APC membrane recruitment protein 2 (Amer2), Mus musculus

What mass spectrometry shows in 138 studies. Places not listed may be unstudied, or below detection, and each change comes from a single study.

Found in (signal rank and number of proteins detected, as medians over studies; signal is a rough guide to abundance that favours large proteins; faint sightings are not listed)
• cultured hippocampal neurons | no. 1200 of 4400 (1 study)
• retina | no. 1300 of 4500 (11 studies, middle half 1100 to 1800)
• cortex | no. 1700 of 6700 (1 study)
• cerebellum | no. 1600 of 5500 (9 studies, middle half 1600 to 1900)
• cortical neurons | no. 1800 of 5800 (6 studies, 1200 to 2600)
• primary neurons | no. 2300 of 9200 (1 study)
• spinal cord stem cell cultures | no. 1800 of 4900 (1 study)
• thalamus | no. 2400 of 8800 (1 study)
• embryonic cerebral cortex | no. 2100 of 6200 (2 studies, 1900 to 2200)
• cerebral cortex | no. 2000 of 5600 (10 studies, middle half 1900 to 2500)
• neural retina | no. 2100 of 6200 (2 studies, 2100 to 2200)
• midbrain | no. 2000 of 5100 (1 study)
• brain | no. 2200 of 5900 (28 studies, middle half 2000 to 2500)
• Purkinje cells | no. 1600 of 2600 (1 study)
• spinal cord | no. 2200 of 5300 (2 studies, 2000 to 2400)
• prefrontal cortex | no. 2400 of 6200 (3 studies, 2000 to 2700)
• striatum | no. 2400 of 5700 (7 studies, 1900 to 3100)
• IMG microglial cells | no. 2900 of 8300 (1 study)
• corpus callosum | no. 2300 of 5100 (2 studies, 1900 to 2600)
• hippocampus | no. 2300 of 5000 (26 studies, middle half 2100 to 2600)
• olfactory bulb | no. 2400 of 5200 (2 studies, 1100 to 3600)
• hypothalamus | no. 2600 of 6200 (6 studies, 1500 to 3900)
• cortico-hippocampal neurons | no. 2100 of 3800 (1 study)
• hippocampal neurons | no. 3500 of 7300 (2 studies, 2500 to 4500)
• frontal cortex | no. 3000 of 5400 (2 studies, 2900 to 3200)
• kidney | no. 4100 of 9200 (2 studies, 3300 to 5000)
• astrocytes | no. 3400 of 6200 (1 study)
• neocortex | no. 3200 of 5100 (1 study)
• neuroblastoma tumor | no. 4200 of 8200 (2 studies, 3000 to 5400)
• cortical neurons (Mus musculus with West Nile virus) | no. 3300 of 4800 (1 study)
• embryo head | no. 4100 of 7400 (1 study)
• nucleus accumbens | no. 3600 of 5400 (1 study)
• forebrain | no. 4300 of 7600 (1 study)
• brain endothelial cells | no. 4500 of 7200 (1 study)
• testis | no. 5400 of 8400 (1 study)
• dorsal root ganglion | no. 5600 of 8800 (2 studies, 5100 to 6200)

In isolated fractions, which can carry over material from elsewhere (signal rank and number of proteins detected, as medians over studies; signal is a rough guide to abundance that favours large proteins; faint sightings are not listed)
• brain and spinal cord, myelin | no. 440 of 4400 (1 study)
• retina outer nuclear layer, outer nuclear layer | no. 650 of 3200 (1 study)
• hippocampus, cytosol | no. 1800 of 7800 (1 study)
• cerebral cortex, cytosol | no. 2000 of 8200 (1 study)
• cerebral cortex, synaptosomes | no. 2200 of 8100 (1 study)
• hippocampus, synaptosomes | no. 2300 of 8100 (1 study)
• cerebral cortex, synaptoneurosomes | no. 2400 of 8600 (1 study)

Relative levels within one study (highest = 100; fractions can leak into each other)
• cerebellum 100, hippocampus 27, cerebral cortex 13
• brain 100, liver 25, kidney 25
• brain 100

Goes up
• 8 weeks vs 4 weeks of age, in spleen of C57BL/6J mice: 2.2× (n=10)

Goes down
• lysolecithin lesion at 7 dpi vs no injection, in corpus callosum of mice: 1.5× (n=4)

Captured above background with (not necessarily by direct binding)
• astrocyte TurboID pull-down vs tdTomato control pull-down, both PBS-injected, in streptavidin pull-downs of biotinylated proteins from cortex of adult mice with astrocyte-specific AAV expression: 9× (n=3)
• astrocyte TurboID pull-down vs tdTomato control pull-down, both LPS-injected, in streptavidin pull-downs of biotinylated proteins from cortex of adult mice with astrocyte-specific AAV expression: 7.5× (n=3)

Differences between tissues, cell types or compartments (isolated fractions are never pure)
• isolated brain endothelial cells vs full brain tissue, in Mus musculus: 11× lower (n=4)
• dorsal spinal cord vs dorsal root ganglia, in Mus musculus: 1.6× higher (n=6)
• kidney vs brain, in Mus musculus: 4.1× lower (n=2)
• liver vs brain, in Mus musculus: 4× lower (n=2)
• outer nuclear layer vs photoreceptor segments, in control mice, in Mus musculus: 4.3× higher (n=6)

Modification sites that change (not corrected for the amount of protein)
• S266 phosphorylation (Q8CCJ4): pilocarpine-induced status epilepticus vs mock treatment, both 4 h after, diazepam given to both, in hippocampus of adult male C57BL/6N mice: 1.3× higher (n=4)
• S269 phosphorylation (Q8CCJ4): pilocarpine-induced status epilepticus vs mock treatment, both 4 h after, diazepam given to both, in hippocampus of adult male C57BL/6N mice: 1.4× higher (n=4)
• S340 phosphorylation (Q8CCJ4): pilocarpine-induced status epilepticus vs mock treatment, both 4 h after, diazepam given to both, in hippocampus of adult male C57BL/6N mice: 1.3× lower (n=4)
• S340 phosphorylation (Q8CCJ4): pilocarpine-induced status epilepticus vs mock treatment, both 24 h after, diazepam given to both, in hippocampus of adult male C57BL/6N mice: 1.4× lower (n=4)
• S602 phosphorylation (Q8CCJ4): TrkC D240A;D242A knock-in vs wild type, in cortex of 4-6 week-old mice: 1.5× higher (n=4)
• S668 phosphorylation (Q8CCJ4): TrkC D240A;D242A knock-in vs wild type, in cortex of 4-6 week-old mice: 1.6× higher (n=4)
• S71 phosphorylation (Q8CCJ4): P301S (PS19) tauopathy model vs wild type, in brain (anterior left hemisphere) of mice: 1.8× higher (n=4)
• S71 phosphorylation (Q8CCJ4): high KCl (56 mM, 5 min) vs low KCl (5.6 mM, 5 min), in cultured hippocampal neurons from mouse embryos (DIV21): 2.6× higher (n=4)